== nipblb Nipped-B-like protein B in Danio rerio ==

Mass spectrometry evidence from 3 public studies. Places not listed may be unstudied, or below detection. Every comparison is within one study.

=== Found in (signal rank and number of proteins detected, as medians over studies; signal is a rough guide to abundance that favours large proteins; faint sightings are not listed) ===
• larval trunk — #3900 of 6800 (1 study)
• PAC2 cells — #4300 of 6400 (1 study)
• embryo — #5000 of 7700 (1 study)